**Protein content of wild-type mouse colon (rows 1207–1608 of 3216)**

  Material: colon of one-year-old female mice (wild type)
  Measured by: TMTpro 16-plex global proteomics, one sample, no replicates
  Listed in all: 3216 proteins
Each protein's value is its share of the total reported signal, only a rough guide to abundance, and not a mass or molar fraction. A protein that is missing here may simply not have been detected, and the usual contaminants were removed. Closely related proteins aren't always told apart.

| gene | name | abundance (ppm) |
| --- | --- | --- |
| Cul4a | Cullin-4A | 85 |
| Chmp2a | Charged multivesicular body protein 2a | 85 |
| Dnajc11 | DnaJ homolog subfamily C member 11 | 85 |
| Ddah2 | Putative hydrolase DDAH2 | 85 |
| E0CYV9 | Uncharacterized protein C4orf54 homolog | 84 |
| Cavin3 | Caveolae-associated protein 3 | 84 |
| Fis1 | Mitochondrial fission 1 protein | 84 |
| Blvra | Biliverdin reductase A | 84 |
| P33monox | Putative monooxygenase p33MONOX | 84 |
| Tomm40 | Mitochondrial import receptor subunit TOM40 homolog | 84 |
| Apool | MICOS complex subunit Mic27 | 84 |
| Itgb4 | Integrin beta-4 | 84 |
| Dock7 | Dedicator of cytokinesis protein 7 | 84 |
| Aimp2 | Aminoacyl tRNA synthase complex-interacting multifunctional protein 2 | 84 |
| Dhfr | Dihydrofolate reductase | 83 |
| Col18a1 | Collagen alpha-1(XVIII) chain | 83 |
| Uchl5 | Ubiquitin carboxyl-terminal hydrolase isozyme L5 | 83 |
| Pon3 | Serum paraoxonase/lactonase 3 | 83 |
| Relch | RAB11-binding protein RELCH | 83 |
| Cars1 | Cysteine--tRNA ligase, cytoplasmic | 83 |
| Hcfc1 | Host cell factor 1 | 82 |
| Atxn2l | Ataxin-2-like protein | 82 |
| Bcl2l13 | Bcl-2-like protein 13 | 82 |
| Eif2a | Eukaryotic translation initiation factor 2A | 82 |
| Hdac1 | Histone deacetylase 1 | 82 |
| Eif3h | Eukaryotic translation initiation factor 3 subunit H | 82 |
| Cbs | Cystathionine beta-synthase | 82 |
| Arl8b | ADP-ribosylation factor-like protein 8B | 82 |
| Dag1 | Dystroglycan 1 | 82 |
| Sec13 | Protein SEC13 homolog | 82 |
| Gmppb | Mannose-1-phosphate guanylyltransferase catalytic subunit beta | 82 |
| Hpcal1 | Hippocalcin-like protein 1 | 82 |
| Prpsap2 | Phosphoribosyl pyrophosphate synthase-associated protein 2 | 81 |
| Rbm14 | RNA-binding protein 14 | 81 |
| Cisd2 | CDGSH iron-sulfur domain-containing protein 2 | 81 |
| Acyp1 | Acylphosphatase-1 | 81 |
| Actr1b | Beta-centractin | 81 |
| Tsn | Translin | 81 |
| Mvd | Diphosphomevalonate decarboxylase | 81 |
| Eml1 | Echinoderm microtubule-associated protein-like 1 | 80 |
| Tfrc | Transferrin receptor protein 1 | 80 |
| Gne | Bifunctional UDP-N-acetylglucosamine 2-epimerase/N-acetylmannosamine kinase | 80 |
| Emc1 | ER membrane protein complex subunit 1 | 80 |
| Timm13 | Mitochondrial import inner membrane translocase subunit Tim13 | 80 |
| Casp8 | Caspase-8 | 80 |
| B2m | Beta-2-microglobulin | 80 |
| Psme2 | Proteasome activator complex subunit 2 | 80 |
| Casp1 | Caspase-1 | 80 |
| Chordc1 | Cysteine and histidine-rich domain-containing protein 1 | 80 |
| Bag6 | Large proline-rich protein BAG6 | 79 |
| Cacybp | Calcyclin-binding protein | 79 |
| Ppp1r12b | Protein phosphatase 1 regulatory subunit 12B | 79 |
| Lsm7 | U6 snRNA-associated Sm-like protein LSm7 | 79 |
| Rcsd1 | CapZ-interacting protein | 79 |
| Acss2 | Acetyl-coenzyme A synthetase, cytoplasmic | 79 |
| Rpl32 | Large ribosomal subunit protein eL32 | 79 |
| Gpt2 | Alanine aminotransferase 2 | 79 |
| Micos13 | MICOS complex subunit MIC13 | 79 |
| Tial1 | Nucleolysin TIAR | 79 |
| Col6a6 | Collagen alpha-6(VI) chain | 79 |
| Osbpl8 | Oxysterol-binding protein-related protein 8 | 79 |
| Ptbp3 | Polypyrimidine tract-binding protein 3 | 79 |
| Atl2 | Atlastin-2 | 79 |
| Sh3gl1 | Endophilin-A2 | 79 |
| Rpl37 | Large ribosomal subunit protein eL37 | 79 |
| Eml2 | Echinoderm microtubule-associated protein-like 2 | 78 |
| Arrb1 | Beta-arrestin-1 | 78 |
| Jpt2 | Jupiter microtubule associated homolog 2 | 78 |
| Rab21 | Ras-related protein Rab-21 | 78 |
| Agfg1 | Arf-GAP domain and FG repeat-containing protein 1 | 78 |
| Prkaa2 | 5'-AMP-activated protein kinase catalytic subunit alpha-2 | 78 |
| Appl1 | DCC-interacting protein 13-alpha | 78 |
| Rigi | Antiviral innate immune response receptor RIG-I | 78 |
| Sec61b | Protein transport protein Sec61 subunit beta | 78 |
| Irgm1 | Immunity-related GTPase family M protein 1 | 78 |
| Hnrnpll | Heterogeneous nuclear ribonucleoprotein L-like | 78 |
| Exoc8 | Exocyst complex component 8 | 78 |
| Casp7 | Caspase-7 | 78 |
| Psmd7 | 26S proteasome non-ATPase regulatory subunit 7 | 78 |
| RtcA | RNA 3'-terminal phosphate cyclase | 78 |
| Gsk3b | Glycogen synthase kinase-3 beta | 78 |
| Thumpd1 | THUMP domain-containing protein 1 | 78 |
| Vbp1 | Prefoldin subunit 3 | 77 |
| Drg2 | Developmentally-regulated GTP-binding protein 2 | 77 |
| Ddrgk1 | DDRGK domain-containing protein 1 | 77 |
| Huwe1 | E3 ubiquitin-protein ligase HUWE1 | 77 |
| Mavs | Mitochondrial antiviral-signaling protein | 77 |
| Uba5 | Ubiquitin-like modifier-activating enzyme 5 | 77 |
| Cyp51a1 | Lanosterol 14-alpha demethylase | 77 |
| Slc8a1 | Sodium/calcium exchanger 1 | 77 |
| Ero1a | ERO1-like protein alpha | 77 |
| Dtna | Dystrobrevin alpha | 77 |
| Glrx5 | Glutaredoxin-related protein 5, mitochondrial | 77 |
| Srsf4 | Serine/arginine-rich splicing factor 4 | 77 |
| Luc7l2 | Putative RNA-binding protein Luc7-like 2 | 76 |
| Prkcd | Protein kinase C delta type | 76 |
| Cldn3 | Claudin-3 | 76 |
| Cirbp | Cold-inducible RNA-binding protein | 76 |
| Txnrd2 | Thioredoxin reductase 2, mitochondrial | 76 |
| Itgb3 | Integrin beta-3 | 76 |
| Nsdhl | Sterol-4-alpha-carboxylate 3-dehydrogenase, decarboxylating | 76 |
| Vps45 | Vacuolar protein sorting-associated protein 45 | 76 |
| Exoc2 | Exocyst complex component 2 | 76 |
| Nisch | Nischarin | 75 |
| Chmp4b | Charged multivesicular body protein 4b | 75 |
| Ankrd17 | Ankyrin repeat domain-containing protein 17 | 75 |
| Apip | Methylthioribulose-1-phosphate dehydratase | 75 |
| Gaa | Lysosomal alpha-glucosidase | 75 |
| Armt1 | Damage-control phosphatase ARMT1 | 75 |
| Tcea1 | Transcription elongation factor A protein 1 | 75 |
| Gmpr | GMP reductase 1 | 75 |
| Ppp6c | Serine/threonine-protein phosphatase 6 catalytic subunit | 75 |
| Ptgr1 | Prostaglandin reductase 1 | 74 |
| Fuom | Fucose mutarotase | 74 |
| Ubqln2 | Ubiquilin-2 | 74 |
| Erh | Enhancer of rudimentary homolog | 74 |
| Spink1 | Serine protease inhibitor Kazal-type 1 | 74 |
| Gga1 | ADP-ribosylation factor-binding protein GGA1 | 74 |
| Acp6 | Lysophosphatidic acid phosphatase type 6 | 74 |
| Pir | Pirin | 73 |
| Rbmxl1 | RNA binding motif protein, X-linked-like-1 | 73 |
| Ptgr3 | Prostaglandin reductase-3 | 73 |
| Ubxn6 | UBX domain-containing protein 6 | 73 |
| Prkg1 | cGMP-dependent protein kinase 1 | 73 |
| Eif3m | Eukaryotic translation initiation factor 3 subunit M | 73 |
| Cluh | Clustered mitochondria protein homolog | 73 |
| Vps4b | Vacuolar protein sorting-associated protein 4B | 73 |
| Kif13a | Kinesin-like protein KIF13A | 72 |
| Cdhr5 | Cadherin-related family member 5 | 72 |
| Ap1m1 | AP-1 complex subunit mu-1 | 72 |
| Abcf1 | ATP-binding cassette sub-family F member 1 | 72 |
| Atg3 | Ubiquitin-like-conjugating enzyme ATG3 | 72 |
| Cnpy2 | Protein canopy homolog 2 | 72 |
| Ube2i | SUMO-conjugating enzyme UBC9 | 72 |
| Ncbp2 | Nuclear cap-binding protein subunit 2 | 72 |
| Mtch2 | Mitochondrial carrier homolog 2 | 72 |
| Ifi204 | Interferon-activable protein 204 | 72 |
| Lyn | Tyrosine-protein kinase Lyn | 71 |
| Cpn2 | Carboxypeptidase N subunit 2 | 71 |
| Rwdd1 | RWD domain-containing protein 1 | 71 |
| Tom1 | Target of Myb1 membrane trafficking protein | 71 |
| Dsg2 | Desmoglein-2 | 71 |
| Lgmn | Legumain | 71 |
| Kif1a | Kinesin-like protein KIF1A | 71 |
| Nit1 | Deaminated glutathione amidase | 71 |
| Qsox1 | Sulfhydryl oxidase 1 | 71 |
| Scamp1 | Secretory carrier-associated membrane protein 1 | 70 |
| Psmd14 | 26S proteasome non-ATPase regulatory subunit 14 | 70 |
| Acbd5 | Acyl-CoA-binding domain-containing protein 5 | 70 |
| Armc10 | Armadillo repeat-containing protein 10 | 70 |
| Tmed4 | Transmembrane emp24 domain-containing protein 4 | 70 |
| Rcn3 | Reticulocalbin-3 | 70 |
| Pdcd4 | Programmed cell death protein 4 | 70 |
| Crkl | Crk-like protein | 70 |
| Atxn2 | Ataxin-2 | 70 |
| Map7d1 | MAP7 domain-containing protein 1 | 70 |
| Ppm1g | Protein phosphatase 1G | 70 |
| Sec23ip | SEC23-interacting protein | 70 |
| Pcna | Proliferating cell nuclear antigen | 70 |
| Srsf6 | Serine/arginine-rich splicing factor 6 | 70 |
| Prpf40a | Pre-mRNA-processing factor 40 homolog A | 69 |
| Glb1 | Beta-galactosidase | 69 |
| Ube2k | Ubiquitin-conjugating enzyme E2 K | 69 |
| Parp1 | Poly [ADP-ribose] polymerase 1 | 69 |
| Col11a1 | Collagen alpha-1(XI) chain | 69 |
| Alyref | THO complex subunit 4 | 69 |
| Nup62 | Nuclear pore glycoprotein p62 | 69 |
| Nudt2 | Bis(5'-nucleosyl)-tetraphosphatase [asymmetrical] | 69 |
| Dek | Protein DEK | 69 |
| Tgoln1 | Trans-Golgi network integral membrane protein 1 | 69 |
| Q8VE95 | UPF0598 protein C8orf82 homolog | 69 |
| Stk24 | Serine/threonine-protein kinase 24 | 69 |
| Ppm1f | Protein phosphatase 1F | 69 |
| Ddc | Aromatic-L-amino-acid decarboxylase | 68 |
| Atg7 | Ubiquitin-like modifier-activating enzyme ATG7 | 68 |
| Adam10 | Disintegrin and metalloproteinase domain-containing protein 10 | 68 |
| Stx12 | Syntaxin-12 | 68 |
| Ca4 | Carbonic anhydrase 4 | 68 |
| Dynll1 | Dynein light chain 1, cytoplasmic | 68 |
| Rab11fip5 | Rab11 family-interacting protein 5 | 68 |
| Plekho2 | Pleckstrin homology domain-containing family O member 2 | 68 |
| Bsdc1 | BSD domain-containing protein 1 | 68 |
| Pcyox1 | Prenylcysteine oxidase 1 | 68 |
| Sntb2 | Beta-2-syntrophin | 68 |
| Cdc5l | Cell division cycle 5-like protein | 68 |
| Specc1 | Cytospin-B | 68 |
| Farp1 | FERM, ARHGEF and pleckstrin domain-containing protein 1 | 68 |
| Cbr4 | 3-oxoacyl-[acyl-carrier-protein] reductase | 68 |
| Birc6 | Dual E2 ubiquitin-conjugating enzyme/E3 ubiquitin-protein ligase BIRC6 | 68 |
| Uba6 | Ubiquitin-like modifier-activating enzyme 6 | 68 |
| Rmdn3 | Regulator of microtubule dynamics protein 3 | 68 |
| Wfs1 | Wolframin | 67 |
| Coro2a | Coronin-2A | 67 |
| Scamp2 | Secretory carrier-associated membrane protein 2 | 67 |
| Stim2 | Stromal interaction molecule 2 | 67 |
| Map2k6 | Dual specificity mitogen-activated protein kinase kinase 6 | 67 |
| Akt1 | RAC-alpha serine/threonine-protein kinase | 67 |
| Arhgef7 | Rho guanine nucleotide exchange factor 7 | 67 |
| Tbca | Tubulin-specific chaperone A | 67 |
| Usp4 | Ubiquitin carboxyl-terminal hydrolase 4 | 67 |
| Cops5 | COP9 signalosome complex subunit 5 | 67 |
| Scg2 | Secretogranin-2 | 67 |
| Scrn3 | Secernin-3 | 67 |
| Fam136a | Protein FAM136A | 67 |
| Nfu1 | NFU1 iron-sulfur cluster scaffold homolog, mitochondrial | 66 |
| Pitpnb | Phosphatidylinositol transfer protein beta isoform | 66 |
| Rbm25 | RNA-binding protein 25 | 66 |
| Drg1 | Developmentally-regulated GTP-binding protein 1 | 66 |
| Msi2 | RNA-binding protein Musashi homolog 2 | 66 |
| Preb | Guanine nucleotide-exchange factor SEC12 | 66 |
| Serinc3 | Serine incorporator 3 | 66 |
| Emc2 | ER membrane protein complex subunit 2 | 66 |
| Emd | Emerin | 66 |
| Agpat3 | 1-acyl-sn-glycerol-3-phosphate acyltransferase gamma | 66 |
| L2hgdh | L-2-hydroxyglutarate dehydrogenase, mitochondrial | 66 |
| Erc1 | ELKS/Rab6-interacting/CAST family member 1 | 66 |
| Mxra7 | Matrix-remodeling-associated protein 7 | 66 |
| Ccdc88a | Girdin | 65 |
| Pkn1 | Serine/threonine-protein kinase N1 | 65 |
| Parp3 | Protein mono-ADP-ribosyltransferase PARP3 | 65 |
| Ddx42 | ATP-dependent RNA helicase DDX42 | 65 |
| Mycbp | c-Myc-binding protein | 65 |
| Rbm8a | RNA-binding protein 8A | 65 |
| Htra2 | Serine protease HTRA2, mitochondrial | 65 |
| Aip | AH receptor-interacting protein | 65 |
| Eif1 | Eukaryotic translation initiation factor 1 | 65 |
| Hectd1 | E3 ubiquitin-protein ligase HECTD1 | 65 |
| Ppih | Peptidyl-prolyl cis-trans isomerase H | 65 |
| Nop56 | Nucleolar protein 56 | 65 |
| Tfam | Transcription factor A, mitochondrial | 65 |
| Tm9sf4 | Transmembrane 9 superfamily member 4 | 65 |
| Acsl4 | Long-chain-fatty-acid--CoA ligase 4 | 65 |
| Twf2 | Twinfilin-2 | 65 |
| Ccar2 | Cell cycle and apoptosis regulator protein 2 | 65 |
| Ggt5 | Glutathione hydrolase 5 proenzyme | 65 |
| Gstm7 | Glutathione S-transferase Mu 7 | 65 |
| Hook3 | Protein Hook homolog 3 | 65 |
| Mybbp1a | Myb-binding protein 1A | 65 |
| Itga7 | Integrin alpha-7 | 64 |
| Rpl14 | Large ribosomal subunit protein eL14 | 64 |
| Lamp1 | Lysosome-associated membrane glycoprotein 1 | 64 |
| Rhot1 | Mitochondrial Rho GTPase 1 | 64 |
| Dazap1 | DAZ-associated protein 1 | 64 |
| Limd1 | LIM domain-containing protein 1 | 64 |
| Pcp4l1 | Purkinje cell protein 4-like protein 1 | 64 |
| Guk1 | Guanylate kinase | 64 |
| Bag1 | BAG family molecular chaperone regulator 1 | 64 |
| Prdx4 | Peroxiredoxin-4 | 64 |
| Col15a1 | Collagen alpha-1(XV) chain | 64 |
| Ncstn | Nicastrin | 64 |
| Ndrg3 | Protein NDRG3 | 64 |
| Madd | MAP kinase-activating death domain protein | 64 |
| Ano10 | Anoctamin-10 | 64 |
| Pdap1 | 28 kDa heat- and acid-stable phosphoprotein | 63 |
| Pafah1b3 | Platelet-activating factor acetylhydrolase IB subunit alpha1 | 63 |
| Hexa | Beta-hexosaminidase subunit alpha | 63 |
| Pbxip1 | Pre-B-cell leukemia transcription factor-interacting protein 1 | 63 |
| Hgs | Hepatocyte growth factor-regulated tyrosine kinase substrate | 63 |
| Mfn1 | Mitofusin-1 | 63 |
| Fgf1 | Fibroblast growth factor 1 | 63 |
| Inpp5a | Inositol polyphosphate-5-phosphatase A | 63 |
| Ubxn1 | UBX domain-containing protein 1 | 63 |
| Lama3 | Laminin subunit alpha-3 | 62 |
| Ctss | Cathepsin S | 62 |
| Bcl2l1 | Bcl-2-like protein 1 | 62 |
| Ptcd3 | Small ribosomal subunit protein mS39 | 62 |
| Iscu | Iron-sulfur cluster assembly enzyme ISCU | 62 |
| Lamtor3 | Ragulator complex protein LAMTOR3 | 62 |
| Ufd1 | Ubiquitin recognition factor in ER-associated degradation protein 1 | 62 |
| Lnpep | Leucyl-cystinyl aminopeptidase | 62 |
| Psmd8 | 26S proteasome non-ATPase regulatory subunit 8 | 62 |
| Rpl36a | Large ribosomal subunit protein eL42 | 62 |
| Cad | Multifunctional protein CAD | 62 |
| Tollip | Toll-interacting protein | 61 |
| Magohb | Protein mago nashi homolog 2 | 61 |
| Trappc4 | Trafficking protein particle complex subunit 4 | 61 |
| Edf1 | Endothelial differentiation-related factor 1 | 61 |
| Rbm39 | RNA-binding protein 39 | 61 |
| Dera | Deoxyribose-phosphate aldolase | 61 |
| Trir | Telomerase RNA component interacting RNase | 61 |
| Ptk2 | Focal adhesion kinase 1 | 61 |
| Naaa | N-acylethanolamine-hydrolyzing acid amidase | 61 |
| Arhgef1 | Rho guanine nucleotide exchange factor 1 | 61 |
| Nucb2 | Nucleobindin-2 | 61 |
| Rnmt | mRNA cap guanine-N(7) methyltransferase | 61 |
| Npepl1 | Probable aminopeptidase NPEPL1 | 60 |
| Cul2 | Cullin-2 | 60 |
| Gusb | Beta-glucuronidase | 60 |
| Tmx4 | Thioredoxin-related transmembrane protein 4 | 60 |
| Th | Tyrosine 3-monooxygenase | 60 |
| Atp13a1 | Endoplasmic reticulum transmembrane helix translocase | 60 |
| Ap3m1 | AP-3 complex subunit mu-1 | 60 |
| Smarcb1 | SWI/SNF-related matrix-associated actin-dependent regulator of chromatin subfamily B member 1 | 60 |
| Poldip2 | Polymerase delta-interacting protein 2 | 60 |
| Wdr5 | WD repeat-containing protein 5 | 60 |
| Mipep | Mitochondrial intermediate peptidase | 60 |
| Htt | Huntingtin | 60 |
| Fadd | FAS-associated death domain protein | 60 |
| Lims2 | LIM and senescent cell antigen-like-containing domain protein 2 | 59 |
| Mmab | Corrinoid adenosyltransferase MMAB | 59 |
| Lypla2 | Acyl-protein thioesterase 2 | 59 |
| Slit2 | Slit homolog 2 protein | 59 |
| Xrn2 | 5'-3' exoribonuclease 2 | 59 |
| Smap2 | Stromal membrane-associated protein 2 | 59 |
| Flad1 | FAD synthase | 59 |
| Tra2b | Transformer-2 protein homolog beta | 59 |
| Pdcd6 | Programmed cell death protein 6 | 59 |
| Dcakd | Dephospho-CoA kinase domain-containing protein | 59 |
| Ifi30 | Gamma-interferon-inducible lysosomal thiol reductase | 59 |
| Itih3 | Inter-alpha-trypsin inhibitor heavy chain H3 | 59 |
| Fau | Ubiquitin-like FUBI-ribosomal protein eS30 fusion protein | 58 |
| Rabgap1 | Rab GTPase-activating protein 1 | 58 |
| Dkc1 | H/ACA ribonucleoprotein complex subunit DKC1 | 58 |
| Mtfr1l | Mitochondrial fission regulator 1-like | 58 |
| Sec16a | Protein transport protein Sec16A | 58 |
| P01631 | Ig kappa chain V-II region 26-10 | 58 |
| Pnpt1 | Polyribonucleotide nucleotidyltransferase 1, mitochondrial | 58 |
| Cops8 | COP9 signalosome complex subunit 8 | 58 |
| Golga3 | Golgin subfamily A member 3 | 58 |
| Timm8a1 | Mitochondrial import inner membrane translocase subunit Tim8 A | 58 |
| Trim25 | E3 ubiquitin/ISG15 ligase TRIM25 | 58 |
| Stk39 | STE20/SPS1-related proline-alanine-rich protein kinase | 58 |
| Xpo7 | Exportin-7 | 57 |
| Efr3b | Protein EFR3 homolog B | 57 |
| Tmem109 | Voltage-gated monoatomic cation channel TMEM109 | 57 |
| Eif4e | Eukaryotic translation initiation factor 4E | 57 |
| Acsm5 | Acyl-coenzyme A synthetase ACSM5, mitochondrial | 57 |
| Tsnax | Translin-associated protein X | 57 |
| Sf3a2 | Splicing factor 3A subunit 2 | 57 |
| Chgb | Secretogranin-1 | 57 |
| Oga | Protein O-GlcNAcase | 57 |
| Ssrp1 | FACT complex subunit SSRP1 | 57 |
| Prkca | Protein kinase C alpha type | 57 |
| Rpa1 | Replication protein A 70 kDa DNA-binding subunit | 57 |
| Rnf213 | E3 ubiquitin-protein ligase RNF213 | 57 |
| S100a13 | Protein S100-A13 | 57 |
| Syap1 | Synapse-associated protein 1 | 57 |
| Fam107b | Protein FAM107B | 57 |
| Reep5 | Receptor expression-enhancing protein 5 | 57 |
| Nedd8 | Ubiquitin-like protein NEDD8 | 56 |
| Umps | Uridine 5'-monophosphate synthase | 56 |
| Pfdn1 | Prefoldin subunit 1 | 56 |
| Rps26 | Small ribosomal subunit protein eS26 | 56 |
| Ddx46 | Probable ATP-dependent RNA helicase DDX46 | 56 |
| Mix23 | Protein MIX23 | 56 |
| Rdh14 | Retinol dehydrogenase 14 | 56 |
| Hsd17b2 | Estradiol 17-beta-dehydrogenase 2 | 56 |
| Tbcd | Tubulin-specific chaperone D | 56 |
| Nmt1 | Glycylpeptide N-tetradecanoyltransferase 1 | 56 |
| Clint1 | Clathrin interactor 1 | 56 |
| Dpt | Dermatopontin | 56 |
| Mthfs | 5-formyltetrahydrofolate cyclo-ligase | 56 |
| Pfdn2 | Prefoldin subunit 2 | 56 |
| Ppt1 | Palmitoyl-protein thioesterase 1 | 55 |
| Abr | Active breakpoint cluster region-related protein | 55 |
| Pds5b | Sister chromatid cohesion protein PDS5 homolog B | 55 |
| Ccdc90b | Coiled-coil domain-containing protein 90B, mitochondrial | 55 |
| Setd3 | Actin-histidine N-methyltransferase | 55 |
| FAM120A | Constitutive coactivator of PPAR-gamma-like protein 1 | 55 |
| Mlst8 | Target of rapamycin complex subunit LST8 | 55 |
| Tfeb | Transcription factor EB | 55 |
| Rhot2 | Mitochondrial Rho GTPase 2 | 55 |
| Nup155 | Nuclear pore complex protein Nup155 | 55 |
| Stx5 | Syntaxin-5 | 55 |
| Svil | Supervillin | 55 |
| Ptgis | Prostacyclin synthase | 55 |
| Snrpg | Small nuclear ribonucleoprotein G | 55 |
| Ptk2b | Protein-tyrosine kinase 2-beta | 54 |
| Dnajb6 | DnaJ homolog subfamily B member 6 | 54 |
| Dnaja4 | DnaJ homolog subfamily A member 4 | 54 |
| Cand2 | Cullin-associated NEDD8-dissociated protein 2 | 54 |
| Hectd3 | E3 ubiquitin-protein ligase HECTD3 | 54 |
| Cryzl1 | Quinone oxidoreductase-like protein 1 | 54 |
| Chp1 | Calcineurin B homologous protein 1 | 54 |
| Ptbp2 | Polypyrimidine tract-binding protein 2 | 54 |
| Cep170 | Centrosomal protein of 170 kDa | 54 |
| Psmb10 | Proteasome subunit beta type-10 | 54 |
| Swap70 | Switch-associated protein 70 | 53 |
| Stx7 | Syntaxin-7 | 53 |
| Limch1 | LIM and calponin homology domains-containing protein 1 | 53 |
| Cpq | Carboxypeptidase Q | 53 |
| Pds5a | Sister chromatid cohesion protein PDS5 homolog A | 53 |
| Asah2 | Neutral ceramidase | 53 |
| Atp11c | Phospholipid-transporting ATPase 11C | 53 |
| Ociad1 | OCIA domain-containing protein 1 | 53 |
| Mydgf | Myeloid-derived growth factor | 53 |
| Ctps1 | CTP synthase 1 | 53 |
| Rab5b | Ras-related protein Rab-5B | 53 |
| Pip4k2c | Phosphatidylinositol 5-phosphate 4-kinase type-2 gamma | 53 |
| Stat5a | Signal transducer and activator of transcription 5A | 53 |
| Eefsec | Selenocysteine-specific elongation factor | 53 |
| Arf6 | ADP-ribosylation factor 6 | 53 |
| Rab8a | Ras-related protein Rab-8A | 52 |
| Kras | GTPase KRas | 52 |
| Tuba8 | Tubulin alpha-8 chain | 52 |
| Rpl22 | Large ribosomal subunit protein eL22 | 52 |
| Timm10 | Mitochondrial import inner membrane translocase subunit Tim10 | 52 |
| Fnbp1 | Formin-binding protein 1 | 52 |
| Itch | E3 ubiquitin-protein ligase Itchy | 52 |
| Mfge8 | Lactadherin | 52 |
| Mrpl37 | Large ribosomal subunit protein mL37 | 52 |
| Lrrc47 | Leucine-rich repeat-containing protein 47 | 52 |